Drosophila melanogaster Cytochrome b-c1 complex subunit 6 (UQCR-11)

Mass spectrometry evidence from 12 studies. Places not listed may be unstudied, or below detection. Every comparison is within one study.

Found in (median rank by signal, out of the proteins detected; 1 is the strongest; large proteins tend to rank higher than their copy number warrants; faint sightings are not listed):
flight muscle | #220 of 2200 (1 study)
prepupa | #990 of 6900 (1 study)
head | #890 of 5300 (3 studies, 380 to 3300)
whole body | #1000 of 4300 (2 studies, 300 to 1800)
larva | #1300 of 5100 (2 studies, 650 to 1900)
testis | #2200 of 5700 (1 study)

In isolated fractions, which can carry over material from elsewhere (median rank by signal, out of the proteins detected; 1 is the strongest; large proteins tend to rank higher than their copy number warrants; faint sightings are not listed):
Kc167 cells, nucleus | #320 of 3600 (1 study)

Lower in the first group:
P. entomophila infection (16 h) vs uninfected, in dissected guts of adult female Drosophila melanogaster: 3-fold (n=5)
salm knockdown vs wild type, in indirect flight muscles of adult Drosophila melanogaster: 2.1-fold (n=2)
0 h RPF vs -4 h RPF, in midguts of w1118 Drosophila melanogaster animals: 1.9-fold (n=4)

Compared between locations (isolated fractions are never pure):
jump muscle vs flight muscle, in Drosophila melanogaster: 9.5-fold lower (n=2)